## SPR (Sepiapterin reductase) in Chlorocebus sabaeus [A0A0D9RS19]

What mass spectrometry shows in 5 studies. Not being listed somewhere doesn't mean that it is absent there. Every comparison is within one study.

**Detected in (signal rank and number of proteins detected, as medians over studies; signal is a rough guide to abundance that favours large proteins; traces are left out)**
- Vero E6 cells (Chlorocebus sabaeus with Severe acute respiratory syndrome coronavirus 2): #1300 of 4300 (4 studies, 580 to 2200)
- COS-7 cells: #2300 of 7900 (1 study)
- Vero E6 cells: #2500 of 5100 (2 studies, 2400 to 2700)